PLAC9, Placenta-specific protein 9 in Homo sapiens

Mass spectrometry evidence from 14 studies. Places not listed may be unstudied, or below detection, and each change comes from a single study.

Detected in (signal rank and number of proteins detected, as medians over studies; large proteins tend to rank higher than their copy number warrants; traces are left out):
soleus muscle; rank 1500 of 5800 (1 study)
right atrial appendage; rank 1800 of 3900 (1 study)
brown adipocytes; rank 2100 of 3100 (1 study)
dermal fibroblasts; rank 3300 of 7200 (2 studies, 2600 to 4100)
nasal mucosa; rank 2600 of 4000 (1 study)
pancreatic neuroendocrine neoplasm; rank 3800 of 7000 (1 study)
breast; rank 4000 of 7300 (1 study)
interventricular septum; rank 3700 of 5400 (1 study)
synovial membrane; rank 4700 of 7000 (1 study)

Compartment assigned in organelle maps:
peroxisome; SGBS adipocytes

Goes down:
surgically resected breast tissue from patients with triple-negative breast cancer; triple-negative breast tumor vs matched adjacent non-tumor tissue: 3x (n=9)
human induced pluripotent stem cells 201B7 vs human dermal fibroblasts HDF1388 in culture; iPSC 201B7 vs parental dermal fibroblasts: quantified only in Fibroblasts (n=3)
lung tissue of non-small cell lung cancer patients; lung tumor vs normal tumor-adjacent tissue: 1.7x (n=25)
early-stage non-small cell lung cancer tumours; squamous cell carcinoma vs adenocarcinoma: 1.3x (n=32)
early-stage non-small cell lung cancer tumours; large cell carcinoma vs adenocarcinoma: 1.8x (n=22)
full-thickness skin biopsies from leg wounds of healthy older adults; 2 days after wounding vs 1 day after wounding: 2.1x (n=14)
full-thickness skin biopsies from leg wounds of healthy older adults; 7 days after wounding vs 1 day after wounding: 3x (n=14)

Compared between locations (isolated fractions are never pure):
Homo sapiens; whole adipose tissue vs stromal vascular fraction: quantified only in Adipose tissue (n=7)